Large extracellular vesicles versus whole-cell lysate of human SW620 colorectal cancer cells [1-227 of 908]

Large extracellular vesicles (microparticles) bud from the plasma membrane. They were collected from the medium of SW620 metastatic colorectal adenocarcinoma cells by medium-speed centrifugation and density separation, and compared with whole-cell lysate of the same cells.

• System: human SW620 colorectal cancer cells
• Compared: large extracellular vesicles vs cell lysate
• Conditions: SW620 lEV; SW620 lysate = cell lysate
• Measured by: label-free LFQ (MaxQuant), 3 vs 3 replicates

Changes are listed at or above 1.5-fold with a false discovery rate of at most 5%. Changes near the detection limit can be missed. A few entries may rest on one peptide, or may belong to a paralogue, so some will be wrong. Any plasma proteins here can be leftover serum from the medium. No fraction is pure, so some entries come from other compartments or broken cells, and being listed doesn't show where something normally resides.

Of 1152 proteins tested, 549 were higher and 359 lower in “SW620 lEV” than in “SW620 lysate”.

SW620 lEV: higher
• MYO1D (Unconventional myosin-Id)  480x, 3/3 agree
• MYO1C (Unconventional myosin-Ic)  290x, 3/3 agree
• ANO1 (Anoctamin-1)  240x, 3/3 agree
• CYFIP1 (Cytoplasmic FMR1-interacting protein 1)  210x, 3/3 agree
• MYO18A (Unconventional myosin-XVIIIa)  210x, 3/3 agree
• CDCP1 (CUB domain-containing protein 1)  180x, 3/3 agree
• ITGA6 (Integrin alpha-6)  150x, 3/3 agree
• GNAS (Guanine nucleotide-binding protein G(s) subunit alpha isoforms XLas)  120x, 3/3 agree
• ITGB4 (Integrin beta-4)  110x, 3/3 agree
• GNA13 (Guanine nucleotide-binding protein subunit alpha-13)  110x, 3/3 agree
• EPHA2 (Ephrin type-A receptor 2)  110x, 3/3 agree
• NIBAN2 (Protein Niban 2)  100x, 3/3 agree
• NCKAP1 (Nck-associated protein 1)  100x, 3/3 agree
• SLC4A7 (Anion exchange protein)  87x, 3/3 agree
• EHD4 (EH domain-containing protein 4)  76x, 3/3 agree
• LCK (Tyrosine-protein kinase Lck)  74x, 3/3 agree
• CMIP (C-Maf-inducing protein)  74x, 3/3 agree
• ITGB1 (Integrin beta-1)  67x, 3/3 agree
• LLGL2 (Lethal(2) giant larvae protein homolog 2)  67x, 3/3 agree
• DLG1 (Disks large homolog 1)  64x, 3/3 agree
• EHD1 (EH domain-containing protein 1)  58x, 3/3 agree
• SCRIB (Protein scribble homolog)  56x, 3/3 agree
• MYO6 (Unconventional myosin-VI)  46x, 3/3 agree
• PLCB3 (1-phosphatidylinositol 4,5-bisphosphate phosphodiesterase beta-3)  41x, 3/3 agree
• FYN (Tyrosine-protein kinase Fyn)  40x, 3/3 agree
• YES1 (Tyrosine-protein kinase (EC 2.7.10.2))  39x, 3/3 agree
• DDAH2 (Putative hydrolase DDAH2)  39x, 3/3 agree
• BAIAP2 (BAR/IMD domain-containing adapter protein 2)  37x, 3/3 agree
• RACGAP1 (Rac GTPase-activating protein 1)  37x, 3/3 agree
• MYO1B (Unconventional myosin-Ib)  36x, 3/3 agree
• ARPC5L (Actin-related protein 2/3 complex subunit 5-like protein)  31x, 3/3 agree
• VAT1 (Synaptic vesicle membrane protein VAT-1 homolog)  31x, 3/3 agree
• ATP1B1 (Sodium/potassium-transporting ATPase subunit beta-1)  30x, 3/3 agree
• SLC2A1 (Solute carrier family 2, facilitated glucose transporter member 1)  29x, 3/3 agree
• HLA-A (HLA class I histocompatibility antigen, A alpha chain)  29x, 3/3 agree
• RALA (Ras-related protein Ral-A)  28x, 3/3 agree
• SLC2A3 (Solute carrier family 2, facilitated glucose transporter member 3)  28x, 3/3 agree
• RALB (Ras-related protein Ral-B)  27x, 3/3 agree
• GNAI3 (Guanine nucleotide-binding protein G(i) subunit alpha-3)  27x, 3/3 agree
• CD9 (Tetraspanin)  26x, 3/3 agree
• SDCBP (Syntenin-1)  23x, 3/3 agree
• EPCAM (Epithelial cell adhesion molecule)  22x, 3/3 agree
• RP2 (Protein XRP2)  22x, 3/3 agree
• IQGAP1 (Ras GTPase-activating-like protein IQGAP1)  22x, 3/3 agree
• PACSIN2 (Protein kinase C and casein kinase substrate in neurons protein 2)  22x, 3/3 agree
• WASF2 (Actin-binding protein WASF2)  22x, 3/3 agree
• GNB1 (Guanine nucleotide-binding protein G(I)/G(S)/G(T) subunit beta-1)  21x, 3/3 agree
• B2M (Beta-2-microglobulin)  21x, 3/3 agree
• PKP3 (Plakophilin-3)  21x, 3/3 agree
• EPS8L2 (Epidermal growth factor receptor kinase substrate 8-like protein 2)  21x, 3/3 agree
• TWF1 (Twinfilin-1)  20x, 3/3 agree
• GNB2 (Guanine nucleotide-binding protein G(I)/G(S)/G(T) subunit beta-2)  20x, 3/3 agree
• CTNND1 (Catenin delta-1)  20x, 3/3 agree
• ARPC1A (Actin-related protein 2/3 complex subunit 1A)  20x, 3/3 agree
• ACSL4 (Long-chain-fatty-acid--CoA ligase 4)  19x, 3/3 agree
• ARF6 (ADP-ribosylation factor 6)  19x, 3/3 agree
• KRAS (GTPase KRas)  19x, 3/3 agree
• ANXA6 (Annexin A6)  18x, 3/3 agree
• CAB39 (Calcium-binding protein 39)  18x, 3/3 agree
• SLC38A2 (Sodium-coupled neutral amino acid symporter 2)  18x, 3/3 agree
• SLC16A3 (Monocarboxylate transporter 4)  18x, 3/3 agree
• RRAS2 (Ras-related protein R-Ras2)  17x, 3/3 agree
• GNAI2 (Guanine nucleotide-binding protein G(i) subunit alpha-2)  16x, 3/3 agree
• CNP (2',3'-cyclic-nucleotide 3'-phosphodiesterase)  16x, 3/3 agree
• MARCKSL1 (MARCKS-related protein)  16x, 3/3 agree
• DOCK7 (Dedicator of cytokinesis protein 7)  16x, 3/3 agree
• PPFIBP1 (Liprin-beta-1)  15x, 3/3 agree
• SLC12A7 (Solute carrier family 12 member 7)  15x, 3/3 agree
• ACTR3 (Actin-related protein 3)  15x, 3/3 agree
• NHERF1 (Na(+)/H(+) exchange regulatory cofactor NHE-RF1)  15x, 3/3 agree
• MARCKS (Myristoylated alanine-rich C-kinase substrate)  15x, 3/3 agree
• CTNNA2 (Catenin alpha-2)  15x, 3/3 agree
• PLS1 (Plastin-1)  14x, 3/3 agree
• STRA6 (Stimulated by retinoic acid gene 6 protein homolog)  14x, 3/3 agree
• DBNL (Drebrin-like protein)  13x, 3/3 agree

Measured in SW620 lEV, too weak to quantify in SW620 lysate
• EPS8 (Epidermal growth factor receptor kinase substrate 8)  3/3 replicates
• PLP2 (Proteolipid protein 2)  3/3 replicates
• ITGA2 (Integrin alpha-2)  3/3 replicates
• RRAS (Ras-related protein R-Ras)  3/3 replicates
• NDRG1 (Protein NDRG1)  3/3 replicates
• ADGRE5 (Adhesion G protein-coupled receptor E5)  3/3 replicates
• PLXNB2 (Plexin-B2)  3/3 replicates
• AHCYL1 (S-adenosylhomocysteine hydrolase-like protein 1)  3/3 replicates
• ITGAV (Integrin alpha-V)  3/3 replicates
• BAIAP2L1 (BAR/IMD domain-containing adapter protein 2-like 1)  3/3 replicates
• LSR (Lipolysis-stimulated lipoprotein receptor)  3/3 replicates
• FMNL2 (Formin-like protein 2)  3/3 replicates
• ITGA5 (Integrin alpha-5)  3/3 replicates
• MET (Hepatocyte growth factor receptor)  3/3 replicates
• PTPRF (Receptor-type tyrosine-protein phosphatase F)  3/3 replicates
• PTPRA (Receptor-type tyrosine-protein phosphatase alpha)  3/3 replicates
• FARP1 (FERM, RhoGEF and pleckstrin domain-containing protein 1)  3/3 replicates
• PLXND1 (Plexin-D1)  3/3 replicates
• RAP2C (Ras-related protein Rap-2c)  3/3 replicates
• ERBIN (Erbin)  3/3 replicates
• DYNC2H1 (Cytoplasmic dynein 2 heavy chain 1)  3/3 replicates
• MME (Neprilysin)  3/3 replicates
• RAB35 (Ras-related protein Rab-35)  3/3 replicates
• CD276 (CD276 antigen)  3/3 replicates
• CLDN1 (Claudin-1)  3/3 replicates
• MTOR (Serine/threonine-protein kinase mTOR)  3/3 replicates
• GNG12 (Guanine nucleotide-binding protein G(I)/G(S)/G(O) subunit gamma-12)  3/3 replicates
• PTPRJ (Receptor-type tyrosine-protein phosphatase eta)  3/3 replicates
• ANO6 (Anoctamin-6)  3/3 replicates
• CEACAM1 (Cell adhesion molecule CEACAM1)  3/3 replicates
• RAB5B (Ras-related protein Rab-5B)  3/3 replicates
• LIMA1 (LIM domain and actin-binding protein 1)  3/3 replicates
• NHERF2 (Na(+)/H(+) exchange regulatory cofactor NHE-RF2)  3/3 replicates
• MFGE8 (Lactadherin)  3/3 replicates
• ABI2 (Abl interactor 2)  3/3 replicates
• PLEK2 (Pleckstrin-2)  3/3 replicates
• MARK2 (Non-specific serine/threonine protein kinase (EC 2.7.11.1))  3/3 replicates
• TAX1BP3 (Tax1-binding protein 3)  3/3 replicates
• PLCD3 (1-phosphatidylinositol 4,5-bisphosphate phosphodiesterase delta-3)  3/3 replicates
• F11R (Junctional adhesion molecule A)  3/3 replicates
• PLSCR3 (Phospholipid scramblase 3)  3/3 replicates
• ATP2B4 (Plasma membrane calcium-transporting ATPase 4)  3/3 replicates
• LYN (Tyrosine-protein kinase Lyn)  3/3 replicates
• RIPOR1 (Rho family-interacting cell polarization regulator 1)  3/3 replicates
• LRRC57 (Leucine-rich repeat-containing protein 57)  3/3 replicates
• ZDHHC5 (Palmitoyltransferase ZDHHC5)  3/3 replicates
• STXBP2 (Syntaxin-binding protein 2)  3/3 replicates
• CLDN3 (Claudin-3)  3/3 replicates
• FERMT1 (Fermitin family homolog 1)  3/3 replicates
• CYFIP2 (Cytoplasmic FMR1-interacting protein 2)  3/3 replicates
• HLA-B (HLA class I histocompatibility antigen, B alpha chain)  3/3 replicates
• CEMIP2 (Cell surface hyaluronidase CEMIP2)  3/3 replicates
• RAP1A (Ras-related protein Rap-1A)  3/3 replicates
• POTEE (POTE ankyrin domain family member E)  3/3 replicates
• PTPRK (Receptor-type tyrosine-protein phosphatase kappa)  3/3 replicates
• CDC42BPB (Serine/threonine-protein kinase MRCK beta)  3/3 replicates
• SARG (Specifically androgen-regulated gene protein)  3/3 replicates
• ST14 (Suppressor of tumorigenicity 14 protein)  3/3 replicates
• GNG4 (Guanine nucleotide-binding protein G(I)/G(S)/G(O) subunit gamma-4)  3/3 replicates
• ACTN4 (Alpha-actinin-4)  3/3 replicates
• ARHGAP12 (ARHGAP12 protein (Rho GTPase-activating protein 12))  3/3 replicates
• MTSS2 (Protein MTSS 2)  3/3 replicates
• SLC30A1 (Proton-coupled zinc antiporter SLC30A1)  3/3 replicates
• MPZL1 (Myelin protein zero-like protein 1)  3/3 replicates
• TNFRSF10B (Tumor necrosis factor receptor superfamily member 10B)  3/3 replicates
• MPP7 (MAGUK p55 subfamily member 7)  3/3 replicates
• SEPT6 (Septin 6, isoform CRA_b (Septin-6))  3/3 replicates
• LRRC8A (Volume-regulated anion channel subunit LRRC8A)  3/3 replicates
• BRK1 (Protein BRICK1)  3/3 replicates
• CD47 (Leukocyte surface antigen CD47)  3/3 replicates
• INPP5D (Phosphatidylinositol 3,4,5-trisphosphate 5-phosphatase 1)  3/3 replicates
• TRIM23 (E3 ubiquitin-protein ligase TRIM23)  3/3 replicates
• SLK (STE20-like serine/threonine-protein kinase)  3/3 replicates
• RHOF (Rho-related GTP-binding protein RhoF)  3/3 replicates
• ITGA7 (Integrin alpha-7)  3/3 replicates
• SCARB1 (SCARB1 protein (Scavenger receptor class B member 1))  3/3 replicates

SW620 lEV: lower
• LMNA (Prelamin-A/C)  950x, 2/2 agree
• HMGB1 (High mobility group protein B1)  620x, 3/3 agree
• NONO (Non-POU domain-containing octamer-binding protein)  570x, 3/3 agree
• NCL (Nucleolin)  390x, 3/3 agree
• DHX9 (ATP-dependent RNA helicase A)  340x, 3/3 agree
• NPM1 (Nucleophosmin)  320x, 3/3 agree
• HNRNPM (Heterogeneous nuclear ribonucleoprotein M)  310x, 3/3 agree
• DDX5 (Probable ATP-dependent RNA helicase DDX5)  300x, 3/3 agree
• ATP5F1A (ATP synthase F(1) complex subunit alpha, mitochondrial)  240x, 3/3 agree
• XRCC5 (X-ray repair cross-complementing protein 5)  230x, 3/3 agree
• HNRNPU (Heterogeneous nuclear ribonucleoprotein U)  230x, 2/2 agree
• LRPPRC (Leucine-rich PPR motif-containing protein, mitochondrial)  220x, 2/2 agree
• VIM (Vimentin)  210x, 3/3 agree
• PRDX3 (Thioredoxin-dependent peroxide reductase, mitochondrial)  120x, 3/3 agree
• XRCC6 (X-ray repair cross-complementing protein 6)  110x, 3/3 agree
• ILF2 (Interleukin enhancer-binding factor 2 (cDNA FLJ51660, highly similar to Interleukin enhancer-binding factor 2))  100x, 2/2 agree
• SLC25A5 (ADP/ATP translocase 2)  90x, 2/2 agree
• ATP5F1B (ATP synthase F(1) complex subunit beta, mitochondrial)  89x, 3/3 agree
• HNRNPL (Heterogeneous nuclear ribonucleoprotein L)  82x, 2/2 agree
• H3-7 (Histone H3-7)  80x, 2/2 agree
• HSPA9 (Stress-70 protein, mitochondrial)  77x, 3/3 agree
• EFTUD2 (116 kDa U5 small nuclear ribonucleoprotein component)  77x, 2/2 agree
• HSPD1 (60 kDa heat shock protein, mitochondrial)  70x, 3/3 agree
• PHB2 (Prohibitin-2)  67x, 3/3 agree
• PHB1 (Prohibitin 1)  63x, 2/2 agree
• HNRNPA0 (Heterogeneous nuclear ribonucleoprotein A0)  61x, 2/2 agree
• DHX15 (ATP-dependent RNA helicase DHX15)  57x, 2/2 agree
• H2BC21 (Histone H2B type 2-E)  54x, 2/2 agree
• SNRPN (Small nuclear ribonucleoprotein-associated protein N)  53x, 2/2 agree
• PRPF8 (Pre-mRNA-processing-splicing factor 8)  48x, 3/3 agree
• RPLP2 (Large ribosomal subunit protein P2)  46x, 3/3 agree
• SSBP1 (Single-stranded DNA-binding protein, mitochondrial)  46x, 2/2 agree
• CBX3 (Chromobox protein homolog 3)  45x, 2/2 agree
• H2AZ2 (Histone H2A.V)  43x, 2/2 agree
• SLC25A6 (ADP/ATP translocase 3)  40x, 3/3 agree
• HNRNPR (Heterogeneous nuclear ribonucleoprotein R)  39x, 3/3 agree
• RCC2 (Protein RCC2)  39x, 2/2 agree
• SNRPD2 (Small nuclear ribonucleoprotein Sm D2)  38x, 2/2 agree
• ELAVL1 (ELAV-like protein 1)  37x, 2/2 agree
• H3C1 (Histone H3.1)  37x, 3/3 agree
• DDX39B (Spliceosome RNA helicase DDX39B)  34x, 3/3 agree
• H2BC12L (Histone H2B type F-S)  31x, 3/3 agree
• RPL23A (Large ribosomal subunit protein uL23)  30x, 3/3 agree
• SNRPD3 (Small nuclear ribonucleoprotein Sm D3)  30x, 2/2 agree
• HNRNPH1 (Heterogeneous nuclear ribonucleoprotein H)  27x, 3/3 agree
• HSPE1 (10 kDa heat shock protein, mitochondrial)  27x, 3/3 agree
• SRSF1 (Serine/arginine-rich-splicing factor 1 (Splicing factor, arginine/serine-rich 1 (Splicing factor 2, alternate splicing factor), isoform CRA_g))  26x, 2/2 agree
• SHMT2 (Serine hydroxymethyltransferase, mitochondrial)  26x, 3/3 agree
• AIFM1 (Apoptosis-inducing factor 1, mitochondrial)  24x, 2/2 agree
• G3BP1 (Ras GTPase-activating protein-binding protein 1)  24x, 2/2 agree
• PRKDC (DNA-dependent protein kinase catalytic subunit)  24x, 3/3 agree
• EIF3A (Eukaryotic translation initiation factor 3 subunit A)  23x, 3/3 agree
• RBMX (RNA-binding motif protein, X chromosome)  23x, 3/3 agree
• SRSF3 (Serine/arginine-rich splicing factor 3)  22x, 3/3 agree
• SNRPD1 (Small nuclear ribonucleoprotein Sm D1)  22x, 3/3 agree
• H4C1 (Histone H4)  21x, 3/3 agree
• HNRNPAB (Heterogeneous nuclear ribonucleoprotein A/B)  20x, 2/2 agree
• RPL29 (Large ribosomal subunit protein eL29)  20x, 2/2 agree
• C1QBP (Complement component 1 Q subcomponent-binding protein, mitochondrial)  20x, 3/3 agree
• HNRNPF (Heterogeneous nuclear ribonucleoprotein F)  19x, 3/3 agree
• EIF4G1 (Eukaryotic translation initiation factor 4 gamma 1)  19x, 3/3 agree
• VDAC2 (Non-selective voltage-gated ion channel VDAC2)  18x, 2/2 agree
• HNRNPA3 (Heterogeneous nuclear ribonucleoprotein A3)  18x, 3/3 agree
• SF3B3 (Splicing factor 3B subunit 3)  18x, 3/3 agree
• FUS (RNA-binding protein FUS)  17x, 2/2 agree
• RPL26 (60S ribosomal protein L26)  17x, 3/3 agree
• ACAT1 (Acetyl-CoA acetyltransferase, mitochondrial)  16x, 2/2 agree
• RPL24 (60S ribosomal protein L24)  16x, 3/3 agree
• H2AC20 (Histone H2A type 2-C)  15x, 3/3 agree
• RPL32 (60S ribosomal protein L32)  15x, 3/3 agree
• BTF3 (Transcription factor BTF3)  15x, 2/2 agree
• KRT18 (Keratin, type I cytoskeletal 18)  15x, 3/3 agree
• GLUD1 (Glutamate dehydrogenase 1, mitochondrial)  15x, 2/2 agree
• RPL35 (Large ribosomal subunit protein uL29)  15x, 2/2 agree
• RBBP4 (Histone-binding protein RBBP4)  13x, 2/2 agree
• FKBP3 (Peptidyl-prolyl cis-trans isomerase FKBP3)  13x, 2/2 agree

Proteins of the plasma membrane and cell cortex dominate the vesicle side. These include unconventional myosins, integrins, EPHA2, and the polarity proteins SCRIB, LLGL2 and DLG1. Lamin A/C is among the most depleted proteins, along with other nuclear proteins and mitochondrial proteins such as ATP synthase subunits, prohibitins and the ADP/ATP translocase SLC25A5.